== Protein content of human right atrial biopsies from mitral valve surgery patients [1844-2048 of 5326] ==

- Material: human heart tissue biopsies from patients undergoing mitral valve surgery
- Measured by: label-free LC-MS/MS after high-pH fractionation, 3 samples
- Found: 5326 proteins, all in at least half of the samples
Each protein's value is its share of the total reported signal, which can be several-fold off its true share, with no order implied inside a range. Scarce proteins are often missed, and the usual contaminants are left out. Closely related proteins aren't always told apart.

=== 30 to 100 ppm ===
Acyl-CoA dehydrogenase family member 10 (ACAD10); Protein argonaute-2 (AGO2); Damage-control phosphatase ARMT1 (ARMT1); V-type proton ATPase subunit G 1 (ATP6V1G1); V-type proton ATPase subunit H (ATP6V1H); Complement C1q subcomponent subunit C (C1QC); LUC7-like 2 (S. cerevisiae) (C7orf55-LUC7L2); complement component 8, gamma polypeptide (C8G); Caprin-1 (CAPRIN1); Charged multivesicular body protein 1a (CHMP1A); Charged multivesicular body protein 2a (CHMP2A); COX assembly mitochondrial protein 2 homolog (CMC2); Bifunctional coenzyme A synthase (COASY); COP9 signalosome complex subunit 8 (COPS8); Coronin-1A (CORO1A); copine I (CPNE1); Cystatin-C (CST3); Cathepsin G (CTSG); Probable ATP-dependent RNA helicase DDX5 (DDX5); Density-regulated protein (DENR); Dihydroorotate dehydrogenase (quinone), mitochondrial (DHODH).
DnaJ homolog subfamily B member 11 (DNAJB11); DnaJ homolog subfamily B member 4 (DNAJB4); DnaJ homolog subfamily C member 3 (DNAJC3); Evolutionarily conserved signaling intermediate in Toll pathway, mitochondrial (ECSIT); Eukaryotic translation initiation factor 3 subunit E (EIF3E); Eukaryotic translation initiation factor 3 subunit L (EIF3L); eukaryotic translation initiation factor 4A3 (EIF4A3); Eukaryotic translation initiation factor 4E (EIF4E); Eukaryotic translation initiation factor 5B (EIF5B); ELAV-like protein 1 (ELAVL1); Alpha-endosulfine (ENSA); Protein 4.1 (EPB41); Endoplasmic reticulum aminopeptidase 1 (ERAP1); ELKS/Rab6-interacting/CAST family member 1 (ERC1); Protein NOXP20 (FAM114A1); Protein FAM210A (FAM210A); Peptidyl-prolyl cis-trans isomerase FKBP5 (FKBP5); Protein flightless-1 homolog (FLII); Ferritin light chain (FTL); Guanidinoacetate N-methyltransferase (GAMT); Guanylate-binding protein 1 (GBP1).
Glycerol kinase (GK); Mannose-1-phosphate guanylyltransferase regulatory subunit alpha (GMPPA); Guanine nucleotide-binding protein subunit beta-4 (GNB4); Golgin subfamily A member 4 (GOLGA4); Glypican-1 (GPC1); GDH/6PGL endoplasmic bifunctional protein (H6PD); Histidine--tRNA ligase, cytoplasmic (HARS1); Beta-hexosaminidase subunit beta (HEXB); HIG1 domain family member 2A, mitochondrial (HIGD2A); HLA class II histocompatibility antigen, DRB1 beta chain (HLA-DRB1); Histamine N-methyltransferase (HNMT); Insulin-like growth factor-binding protein 7 (IGFBP7); Inter-alpha-trypsin inhibitor heavy chain H3 (ITIH3); Microtubule-associated protein RP/EB family member 3 (MAPRE3); Malignant T-cell-amplified sequence 1 (MCTS1); Mitofusin-1 (MFN1); Small ribosomal subunit protein uS10m (MRPS10); Methionine synthase (MTR); Myocardial zonula adherens protein (MYZAP); Complex I intermediate-associated protein 30, mitochondrial (NDUFAF1); NADH dehydrogenase [ubiquinone] 1 subunit C1, mitochondrial (NDUFC1).
Nicotinamide/nicotinic acid mononucleotide adenylyltransferase 3 (NMNAT3); Neuroplastin (NPTN); 5'-nucleotidase (NT5E); ADP-ribose pyrophosphatase, mitochondrial (NUDT9); Phosphofurin acidic cluster sorting protein 1 (PACS1); Pyruvate carboxylase, mitochondrial (PC); cGMP-inhibited 3',5'-cyclic phosphodiesterase 3A (PDE3A); pyruvate dehydrogenase kinase, isozyme 3 (PDK3); Pleckstrin homology-like domain family B member 1 (PHLDB1); Podocalyxin (PODXL); palmitoyl-protein thioesterase 1 (PPT1); 26S proteasome non-ATPase regulatory subunit 5 (PSMD5); Sulfhydryl oxidase 1 (QSOX1); Ras-related protein Rab-23 (RAB23); Reticulocalbin-1 (RCN1); Mitochondrial Rho GTPase 1 (RHOT1); Large ribosomal subunit protein eL43 (RPL37A); Small ribosomal subunit protein uS17 (RPS11); Protein S100-A16 (S100A16); Splicing factor 3A subunit 1 (SF3A1); Long-chain fatty acid transport protein 6 (SLC27A6).
Gamma-synuclein (SNCG); Small nuclear ribonucleoprotein-associated proteins B and B' (SNRPB/SNRPN); SPRY domain-containing protein 4 (SPRYD4); Signal recognition particle receptor subunit alpha (SRPRA); Striatin-3 (STRN3); Sulfotransferase 1A2 (SULT1A2); SUN domain-containing protein 2 (SUN2); Protein TANC1 (TANC1); Very-long-chain enoyl-CoA reductase (TECR); Transferrin receptor protein 1 (TFRC); Voltage-gated monoatomic cation channel TMEM109 (TMEM109); Lamina-associated polypeptide 2, isoform alpha (TMPO); 182 kDa tankyrase-1-binding protein (TNKS1BP1); SUMO-activating enzyme subunit 2 (UBA2); Ubiquinol-cytochrome c reductase complex assembly factor 2 (UQCC2); Vacuolar protein-sorting-associated protein 25 (VPS25); Vacuolar protein sorting-associated protein 26A (VPS26A); Vacuolar protein sorting-associated protein 33A (VPS33A); Vacuolar protein sorting-associated protein 4A (VPS4A); Tryptophan--tRNA ligase, mitochondrial (WARS2); Serine/threonine-protein kinase WNK2 (WNK2).

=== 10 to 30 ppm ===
Tumor protein D52 (AC036214.3); Acetyl-CoA acetyltransferase, cytosolic (ACAT2); Malonate--CoA ligase ACSF3, mitochondrial (ACSF3); Acireductone dioxygenase (ADI1); Activator of 90 kDa heat shock protein ATPase homolog 1 (AHSA1); Aly/REF export factor (ALYREF); AP-3 complex subunit beta-1 (AP3B1); UPF0598 protein C8orf82 (C8orf82); Calcium-binding protein 39 (CAB39); Probable cysteine--tRNA ligase, mitochondrial (CARS2); Chromobox protein homolog 3 (CBX3); PAT complex subunit CCDC47 (CCDC47); Coiled-coil domain-containing protein 91 (CCDC91).
Creatine kinase U-type, mitochondrial (CKMT1A); Clathrin interactor 1 (CLINT1); Mitochondrial disaggregase (CLPB); Collagen alpha-1(I) chain (COL1A1); Collagen alpha-2(IV) chain (COL4A2); Coatomer subunit beta (COPB1); Cytochrome c oxidase assembly protein COX20, mitochondrial (COX20); Mast cell carboxypeptidase A (CPA3); Protein disulfide isomerase CRELD1 (CRELD1); Adapter molecule crk (CRK); D-2-hydroxyglutarate dehydrogenase, mitochondrial (D2HGDH); Dynactin subunit 4 (DCTN4); ATP-dependent RNA helicase DHX15 (DHX15).
Deoxyuridine 5'-triphosphate nucleotidohydrolase, mitochondrial (DUT); Eukaryotic translation initiation factor 2A (EIF2A); Emerin (EMD); Eosinophil peroxidase (EPX); ERO1-like protein alpha (ERO1A); Exocyst complex component 1 (EXOC1); FAS-associated factor 2 (FAF2); Ras GTPase-activating protein-binding protein 1 (G3BP1); Gamma-glutamylcyclotransferase (GGCT); GTPase IMAP family member 4 (GIMAP4); GMP reductase 1 (GMPR); Transmembrane glycoprotein NMB (GPNMB); Histone H1.5 (H1-5).
Histone H2A.V (H2AZ2/H2AZ1); Holocytochrome c-type synthase (HCCS); Host cell factor 1 (HCFC1); Adenosine 5'-monophosphoramidase HINT3 (HINT3); HLA class I histocompatibility antigen, C alpha chain (HLA-C); GTPase HRas (HRAS); Heat shock 70 kDa protein 12B (HSPA12B); Serine protease HTRA2, mitochondrial (HTRA2); Insulin-like growth factor-binding protein complex acid labile subunit (IGFALS); Intersectin-1 (ITSN1); KIAA0368; Lysosome-associated membrane glycoprotein 1 (LAMP1); Dual specificity mitogen-activated protein kinase kinase 1 (MAP2K1).
55 kDa erythrocyte membrane protein (MPP1); C-type mannose receptor 2 (MRC2); Large ribosomal subunit protein uL13m (MRPL13); Large ribosomal subunit protein bL28m (MRPL28); Large ribosomal subunit protein uL4m (MRPL4); Large ribosomal subunit protein mL46 (MRPL46); Small ribosomal subunit protein uS15m (MRPS15); Small ribosomal subunit protein bS16m (MRPS16); Translation initiation factor IF-3, mitochondrial (MTIF3); Nicotinate phosphoribosyltransferase (NAPRT); Neuronal growth regulator 1 (NEGR1); Neudesin (NENF); NIF3-like protein 1 (NIF3L1).
Nuclear RNA export factor 1 (NXF1); Profilin-2 (PFN2); Phosphatidylinositol transfer protein beta isoform (PITPNB); Pleckstrin homology domain-containing family A member 5 (PLEKHA5); Protein O-glucosyltransferase 3 (POGLUT3); Serum paraoxonase/arylesterase 2 (PON2); Interferon-inducible double-stranded RNA-dependent protein kinase activator A (PRKRA); Phosphoribosyl pyrophosphate synthase-associated protein 2 (PRPSAP2); Exopolyphosphatase PRUNE1 (PRUNE1); 26S proteasome non-ATPase regulatory subunit 10 (PSMD10); parathymosin (PTMS); Geranylgeranyl transferase type-2 subunit alpha (RABGGTA); ATP-dependent DNA helicase Q1 (RECQL).
Rho-associated protein kinase 1 (ROCK1); Ribosomal protein eS27-like (RPS27L); Syntenin-1 (SDCBP); Serpin H1 (SERPINH1); Splicing factor 1 (SF1); Splicing factor 3B subunit 2 (SF3B2); SH3 domain-binding glutamic acid-rich-like protein 3 (SH3BGRL3); Choline transporter-like protein 2 (SLC44A2); Beta-2-syntrophin (SNTB2); Sorting nexin-9 (SNX9); Serine/arginine-rich splicing factor 7 (SRSF7); Signal transducer and activator of transcription 1-alpha/beta (STAT1); E3 ubiquitin-protein ligase CHIP (STUB1).
Serine/threonine/tyrosine-interacting-like protein 2 (STYXL2); Testin (TES); Threonine synthase-like 1 (THNSL1); Thyroid hormone receptor-associated protein 3 (THRAP3); tRNA (guanine(10)-N(2))-methyltransferase TRMT11 (TRMT11); Multifunctional methyltransferase subunit TRM112-like protein (TRMT112); Thioredoxin domain-containing protein 12 (TXNDC12); Cytochrome b-c1 complex subunit 10 (UQCR11); Ubiquitin carboxyl-terminal hydrolase 15 (USP15).